Title: NEGR1 (Neuronal growth regulator 1) in Macaca mulatta [A0A1D5RFS5]

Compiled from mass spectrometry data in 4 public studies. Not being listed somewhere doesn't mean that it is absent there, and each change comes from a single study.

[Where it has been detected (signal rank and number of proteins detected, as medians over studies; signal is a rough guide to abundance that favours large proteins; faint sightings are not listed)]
* superior temporal gyrus | no. 470 of 6000 (1 study)
* supramarginal gyrus | no. 540 of 6200 (1 study)
* cerebrospinal fluid | no. 190 of 750 (1 study)
* frontal pole | no. 570 of 6000 (1 study)
* hippocampus | no. 690 of 5800 (1 study)
* hypothalamus | no. 800 of 6100 (1 study)
* primary visual cortex | no. 360 of 1200 (1 study)
* entorhinal cortex | no. 500 of 1300 (1 study)
* pituitary gland | no. 2700 of 7200 (1 study)
* cecum | no. 4000 of 6500 (1 study)
* stomach | no. 4000 of 6600 (1 study)
* ileocecum | no. 3600 of 5300 (1 study)

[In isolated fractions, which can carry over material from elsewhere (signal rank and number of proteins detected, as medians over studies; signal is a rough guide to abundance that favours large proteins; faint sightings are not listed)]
* prefrontal cortex, heat-stable fraction | no. 300 of 1200 (1 study)